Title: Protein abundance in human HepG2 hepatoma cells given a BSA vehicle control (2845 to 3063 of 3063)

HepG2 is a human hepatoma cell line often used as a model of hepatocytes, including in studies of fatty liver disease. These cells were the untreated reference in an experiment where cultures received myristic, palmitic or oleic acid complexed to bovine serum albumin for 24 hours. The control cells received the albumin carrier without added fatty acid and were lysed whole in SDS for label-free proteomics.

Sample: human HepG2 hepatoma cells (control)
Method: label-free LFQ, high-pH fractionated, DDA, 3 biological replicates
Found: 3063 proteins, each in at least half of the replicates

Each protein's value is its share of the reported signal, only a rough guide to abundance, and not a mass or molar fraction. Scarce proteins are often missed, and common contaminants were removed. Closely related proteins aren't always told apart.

2845. AFG2A ATPase family gene 2 protein homolog A | 17 ppm
2846. VPS36 Vacuolar protein-sorting-associated protein 36 | 17 ppm
2847. PPM1F Protein phosphatase 1F | 17 ppm
2848. MICOS13 MICOS complex subunit MIC13 | 17 ppm
2849. SRCAP Helicase SRCAP | 17 ppm
2850. ATG9A Autophagy-related protein 9A | 17 ppm
2851. GALK2 N-acetylgalactosamine kinase | 17 ppm
2852. MAP2K6 Dual specificity mitogen-activated protein kinase kinase 6 | 17 ppm
2853. TPX2 Targeting protein for Xklp2 | 17 ppm
2854. GID8 Glucose-induced degradation protein 8 homolog | 17 ppm
2855. RBM5 RNA-binding protein 5 | 17 ppm
2856. CDC42EP4 Cdc42 effector protein 4 | 17 ppm
2857. SKP2 S-phase kinase-associated protein 2 | 17 ppm
2858. ANKRD17 Ankyrin repeat domain-containing protein 17 | 16 ppm
2859. SNTB2 Beta-2-syntrophin | 16 ppm
2860. CENPV Centromere protein V | 16 ppm
2861. LGALS2 Galectin-2 | 16 ppm
2862. OGFOD1 Prolyl 3-hydroxylase OGFOD1 | 16 ppm
2863. SKIC2 Superkiller complex protein 2 | 16 ppm
2864. KLC2 Kinesin light chain 2 | 16 ppm
2865. TAF7 Transcription initiation factor TFIID subunit 7 | 16 ppm
2866. ZDHHC5 Palmitoyltransferase ZDHHC5 | 16 ppm
2867. ERBB2 Receptor tyrosine-protein kinase erbB-2 | 16 ppm
2868. AKT1S1 Proline-rich AKT1 substrate 1 | 16 ppm
2869. GABPA GA-binding protein alpha chain | 16 ppm
2870. NDUFA11 NADH dehydrogenase [ubiquinone] 1 alpha subcomplex subunit 11 | 16 ppm
2871. UBXN4 UBX domain-containing protein 4 | 16 ppm
2872. DHX57 Putative ATP-dependent RNA helicase DHX57 | 16 ppm
2873. ERCC3 General transcription and DNA repair factor IIH helicase/translocase subunit XPB | 16 ppm
2874. POP1 Ribonucleases P/MRP protein subunit POP1 | 16 ppm
2875. GPR89B/GPR89A Golgi pH regulator B | 16 ppm
2876. RELCH RAB11-binding protein RELCH | 16 ppm
2877. AGRN Agrin | 16 ppm
2878. ERCC2 General transcription and DNA repair factor IIH helicase subunit XPD | 16 ppm
2879. NHERF2 Na(+)/H(+) exchange regulatory cofactor NHE-RF2 | 16 ppm
2880. MOCS3 Adenylyltransferase and sulfurtransferase MOCS3 | 16 ppm
2881. EPHA2 Ephrin type-A receptor 2 | 15 ppm
2882. FXR2 RNA-binding protein FXR2 | 15 ppm
2883. SMU1 WD40 repeat-containing protein SMU1 | 15 ppm
2884. BCL10 B-cell lymphoma/leukemia 10 | 15 ppm
2885. CYFIP2 Cytoplasmic FMR1-interacting protein 2 | 15 ppm
2886. ANKFY1 Rabankyrin-5 | 15 ppm
2887. NUDT1 Oxidized purine nucleoside triphosphate hydrolase | 15 ppm
2888. BTAF1 TATA-binding protein-associated factor 172 | 15 ppm
2889. BABAM2 BRISC and BRCA1-A complex member 2 | 15 ppm
2890. DUS3L tRNA-dihydrouridine(47) synthase [NAD(P)(+)]-like | 15 ppm
2891. SETD1A Histone-lysine N-methyltransferase SETD1A | 15 ppm
2892. ARHGAP12 Rho GTPase-activating protein 12 | 15 ppm
2893. RETREG2 Reticulophagy regulator 2 | 15 ppm
2894. MGAT2 Alpha-1,6-mannosyl-glycoprotein 2-beta-N-acetylglucosaminyltransferase | 15 ppm
2895. CHD1L Chromodomain-helicase-DNA-binding protein 1-like | 15 ppm
2896. MRPS11 Small ribosomal subunit protein uS11m | 15 ppm
2897. TSEN34 tRNA-splicing endonuclease subunit Sen34 | 15 ppm
2898. RREB1 Ras-responsive element-binding protein 1 | 15 ppm
2899. HOGA1 4-hydroxy-2-oxoglutarate aldolase, mitochondrial | 15 ppm
2900. METTL1 tRNA (guanine-N(7)-)-methyltransferase | 15 ppm
2901. AGPS Alkyldihydroxyacetonephosphate synthase, peroxisomal | 15 ppm
2902. GCFC2 Intron Large complex component GCFC2 | 15 ppm
2903. SMARCB1 SWI/SNF-related matrix-associated actin-dependent regulator of chromatin subfamily B member 1 | 15 ppm
2904. ALKBH1 Nucleic acid dioxygenase ALKBH1 | 15 ppm
2905. MAP1S Microtubule-associated protein 1S | 15 ppm
2906. POGZ Pogo transposable element with ZNF domain | 15 ppm
2907. ATAD2 ATPase family AAA domain-containing protein 2 | 15 ppm
2908. AUH Methylglutaconyl-CoA hydratase, mitochondrial | 15 ppm
2909. IKBKG NF-kappa-B essential modulator | 15 ppm
2910. HNF1A Hepatocyte nuclear factor 1-alpha | 14 ppm
2911. C8orf82 UPF0598 protein C8orf82 | 14 ppm
2912. LLGL1 Lethal(2) giant larvae protein homolog 1 | 14 ppm
2913. THNSL1 Threonine synthase-like 1 | 14 ppm
2914. CCDC22 Coiled-coil domain-containing protein 22 | 14 ppm
2915. PRPF39 Pre-mRNA-processing factor 39 | 14 ppm
2916. MYORG Myogenesis-regulating glycosidase | 14 ppm
2917. TRMT1L tRNA (guanine(27)-N(2))-dimethyltransferase | 14 ppm
2918. ZNF687 Zinc finger protein 687 | 14 ppm
2919. NFKB2 Nuclear factor NF-kappa-B p100 subunit | 14 ppm
2920. EPHB4 Ephrin type-B receptor 4 | 14 ppm
2921. AASDHPPT L-aminoadipate-semialdehyde dehydrogenase-phosphopantetheinyl transferase | 14 ppm
2922. CRYBG3 Very large A-kinase anchor protein | 14 ppm
2923. NUP37 Nucleoporin Nup37 | 14 ppm
2924. COMMD3 COMM domain-containing protein 3 | 14 ppm
2925. CHID1 Chitinase domain-containing protein 1 | 14 ppm
2926. VPS18 Vacuolar protein sorting-associated protein 18 homolog | 14 ppm
2927. LRCH4 Leucine-rich repeat and calponin homology domain-containing protein 4 | 14 ppm
2928. AFMID Kynurenine formamidase | 14 ppm
2929. COQ3 Ubiquinone biosynthesis O-methyltransferase, mitochondrial | 14 ppm
2930. ATF2 Cyclic AMP-dependent transcription factor ATF-2 | 14 ppm
2931. DNAJC17 DnaJ homolog subfamily C member 17 | 14 ppm
2932. EIF3M Eukaryotic translation initiation factor 3 subunit M | 14 ppm
2933. MANBA Beta-mannosidase | 14 ppm
2934. DCAF7 DDB1- and CUL4-associated factor 7 | 14 ppm
2935. MBD2 Methyl-CpG-binding domain protein 2 | 14 ppm
2936. ARSA Arylsulfatase A | 14 ppm
2937. DCPS m7GpppX diphosphatase | 14 ppm
2938. ZNF385B Zinc finger protein 385B | 14 ppm
2939. RGN Regucalcin | 14 ppm
2940. KIF1B Kinesin-like protein KIF1B | 14 ppm
2941. STARD7 StAR-related lipid transfer protein 7, mitochondrial | 14 ppm
2942. COL7A1 Collagen alpha-1(VII) chain | 13 ppm
2943. HOOK1 Protein Hook homolog 1 | 13 ppm
2944. RRAS2 Ras-related protein R-Ras2 | 13 ppm
2945. TOM1L1 TOM1-like protein 1 | 13 ppm
2946. RHPN2 Rhophilin-2 | 13 ppm
2947. HELZ Probable helicase with zinc finger domain | 13 ppm
2948. CHD2 Chromodomain-helicase-DNA-binding protein 2 | 13 ppm
2949. PCF11 Pre-mRNA cleavage complex 2 protein Pcf11 | 13 ppm
2950. ENOPH1 Enolase-phosphatase E1 | 13 ppm
2951. FAM83H Protein FAM83H | 13 ppm
2952. USP48 Ubiquitin carboxyl-terminal hydrolase 48 | 13 ppm
2953. LLGL2 LLGL scribble cell polarity complex component 2 | 13 ppm
2954. PEX13 Peroxisomal membrane protein PEX13 | 13 ppm
2955. ELMO2 Engulfment and cell motility protein 2 | 13 ppm
2956. DCTN4 Dynactin subunit 4 | 13 ppm
2957. NQO2 Ribosyldihydronicotinamide dehydrogenase [quinone] | 13 ppm
2958. ARHGEF7 Rho guanine nucleotide exchange factor 7 | 13 ppm
2959. TACC3 Transforming acidic coiled-coil-containing protein 3 | 13 ppm
2960. CHAF1A Chromatin assembly factor 1 subunit A | 13 ppm
2961. SNAPIN SNARE-associated protein Snapin | 13 ppm
2962. RIPK1 Receptor-interacting serine/threonine-protein kinase 1 | 13 ppm
2963. GPX2 Glutathione peroxidase 2 | 13 ppm
2964. ASF1A Histone chaperone ASF1A | 12 ppm
2965. BCAS3 BCAS3 microtubule associated cell migration factor | 12 ppm
2966. TIMM23/TIMM23B Mitochondrial import inner membrane translocase subunit Tim23 | 12 ppm
2967. FAM171A1 Protein FAM171A1 | 12 ppm
2968. OTUD4 OTU domain-containing protein 4 | 12 ppm
2969. LARP4 La-related protein 4 | 12 ppm
2970. PPIG Peptidyl-prolyl cis-trans isomerase G | 12 ppm
2971. BRD2 Bromodomain-containing protein 2 | 12 ppm
2972. TIMMDC1 Complex I assembly factor TIMMDC1, mitochondrial | 12 ppm
2973. LTN1 E3 ubiquitin-protein ligase listerin | 12 ppm
2974. AGO1 Protein argonaute-1 | 12 ppm
2975. NUDT9 ADP-ribose pyrophosphatase, mitochondrial | 12 ppm
2976. LEMD3 Inner nuclear membrane protein Man1 | 12 ppm
2977. NDC80 Kinetochore protein NDC80 homolog | 12 ppm
2978. RAB5A Ras-related protein Rab-5A | 12 ppm
2979. ABCC1 Multidrug resistance-associated protein 1 | 12 ppm
2980. FRG1 Protein FRG1 | 12 ppm
2981. PHLDB3 Pleckstrin homology-like domain family B member 3 | 12 ppm
2982. MYO6 Unconventional myosin-VI | 12 ppm
2983. TSC1 Hamartin | 12 ppm
2984. SPTLC2 Serine palmitoyltransferase 2 | 11 ppm
2985. EPB41L5 Band 4.1-like protein 5 | 11 ppm
2986. NEDD4 E3 ubiquitin-protein ligase NEDD4 | 11 ppm
2987. CTIF CBP80/20-dependent translation initiation factor | 11 ppm
2988. NUMB Protein numb homolog | 11 ppm
2989. AVL9 Late secretory pathway protein AVL9 homolog | 11 ppm
2990. ZFYVE19 Abscission/NoCut checkpoint regulator | 11 ppm
2991. NDE1 Nuclear distribution protein nudE homolog 1 | 11 ppm
2992. ZFP91 E3 ubiquitin-protein ligase ZFP91 | 11 ppm
2993. SNX17 Sorting nexin-17 | 11 ppm
2994. CEP250 Centrosome-associated protein CEP250 | 11 ppm
2995. HIRIP3 HIRA-interacting protein 3 | 11 ppm
2996. ERCC6L DNA excision repair protein ERCC-6-like | 11 ppm
2997. VPS52 Vacuolar protein sorting-associated protein 52 homolog | 11 ppm
2998. PCIF1 mRNA (2'-O-methyladenosine-N(6)-)-methyltransferase | 11 ppm
2999. HRC Sarcoplasmic reticulum histidine-rich calcium-binding protein | 11 ppm
3000. TNPO3 Transportin-3 | 11 ppm
3001. TRPV2 Transient receptor potential cation channel subfamily V member 2 | 11 ppm
3002. STX16 Syntaxin-16 | 11 ppm
3003. NARS2 Asparaginyl-tRNA synthetase | 11 ppm
3004. ZWILCH Protein zwilch homolog | 11 ppm
3005. DAGLB Diacylglycerol lipase-beta | 11 ppm
3006. FBXL18 F-box/LRR-repeat protein 18 | 10 ppm
3007. ARFGEF1 Brefeldin A-inhibited guanine nucleotide-exchange protein 1 | 10 ppm
3008. RALB Ras-related protein Ral-B | 10 ppm
3009. OSBPL3 Oxysterol-binding protein-related protein 3 | 10 ppm
3010. LDHD Probable D-lactate dehydrogenase, mitochondrial | 10 ppm
3011. TMTC3 Protein O-mannosyl-transferase TMTC3 | 10 ppm
3012. FILIP1L Filamin A-interacting protein 1-like | 10 ppm
3013. CAMK2G Calcium/calmodulin-dependent protein kinase type II subunit gamma | 10 ppm
3014. RIOK2 Serine/threonine-protein kinase RIO2 | 10 ppm
3015. TBX3 T-box transcription factor TBX3 | 9.8 ppm
3016. APPL2 DCC-interacting protein 13-beta | 9.8 ppm
3017. TACC2 Transforming acidic coiled-coil-containing protein 2 | 9.7 ppm
3018. MLYCD Malonyl-CoA decarboxylase, mitochondrial | 9.6 ppm
3019. ESS2 Splicing factor ESS-2 homolog | 9.5 ppm
3020. PPP1R10 Serine/threonine-protein phosphatase 1 regulatory subunit 10 | 9.5 ppm
3021. MMGT1 ER membrane protein complex subunit 5 | 9.4 ppm
3022. N4BP1 NEDD4-binding protein 1 | 9.4 ppm
3023. EIF4G3 Eukaryotic translation initiation factor 4 gamma 3 | 9.3 ppm
3024. PUS10 tRNA pseudouridine synthase Pus10 | 9.3 ppm
3025. QSER1 Glutamine and serine-rich protein 1 | 9.2 ppm
3026. UAP1L1 UDP-N-acetylhexosamine pyrophosphorylase-like protein 1 | 9.2 ppm
3027. UBXN8 UBX domain-containing protein 8 | 9.1 ppm
3028. KLB Beta-klotho | 9.1 ppm
3029. PPP1R12C Protein phosphatase 1 regulatory subunit 12C | 9.1 ppm
3030. LSM1 U6 snRNA-associated Sm-like protein LSm1 | 9.1 ppm
3031. BECN1 Beclin-1 | 9.1 ppm
3032. KDSR 3-ketodihydrosphingosine reductase | 9.1 ppm
3033. ANKLE2 Ankyrin repeat and LEM domain-containing protein 2 | 8.9 ppm
3034. ARHGEF12 Rho guanine nucleotide exchange factor 12 | 8.8 ppm
3035. PRKAG1 5'-AMP-activated protein kinase subunit gamma-1 | 8.5 ppm
3036. AAK1 AP2-associated protein kinase 1 | 8.5 ppm
3037. BCL2L13 Bcl-2-like protein 13 | 8.5 ppm
3038. SPG7 Mitochondrial inner membrane m-AAA protease component paraplegin | 8.2 ppm
3039. CAMLG Guided entry of tail-anchored proteins factor CAMLG | 8 ppm
3040. MARK2 Serine/threonine-protein kinase MARK2 | 7.9 ppm
3041. AMDHD2 N-acetylglucosamine-6-phosphate deacetylase | 7.9 ppm
3042. CDYL Chromodomain Y-like protein | 7.8 ppm
3043. PROM1 Prominin-1 | 7.8 ppm
3044. METTL2B/METTL2A tRNA N(3)-cytidine methyltransferase METTL2B | 7.8 ppm
3045. SHOC2 Leucine-rich repeat protein SHOC-2 | 7.6 ppm
3046. TASOR Protein TASOR | 7.5 ppm
3047. FAM117B Protein FAM117B | 7.3 ppm
3048. CDK13 Cyclin-dependent kinase 13 | 7.3 ppm
3049. SPTLC3 Serine palmitoyltransferase 3 | 7.2 ppm
3050. CACUL1 CDK2-associated and cullin domain-containing protein 1 | 7.1 ppm
3051. SMG8 Nonsense-mediated mRNA decay factor SMG8 | 7.1 ppm
3052. NUSAP1 Nucleolar and spindle-associated protein 1 | 7 ppm
3053. ITCH E3 ubiquitin-protein ligase Itchy homolog | 6.9 ppm
3054. KAT7 Histone acetyltransferase KAT7 | 6.7 ppm
3055. ALDH3B1 Aldehyde dehydrogenase family 3 member B1 | 6.7 ppm
3056. DENND4C DENN domain-containing protein 4C | 6.6 ppm
3057. PNPLA6 Patatin-like phospholipase domain-containing protein 6 | 6.3 ppm
3058. CAVIN1 Caveolae-associated protein 1 | 6.2 ppm
3059. CABIN1 Calcineurin-binding protein cabin-1 | 6 ppm
3060. DNAJB4 DnaJ homolog subfamily B member 4 | 5.8 ppm
3061. NCKIPSD NCK-interacting protein with SH3 domain | 5.7 ppm
3062. TDRD7 Tudor domain-containing protein 7 | 5.3 ppm
3063. UBE2A Ubiquitin-conjugating enzyme E2 A | 4.9 ppm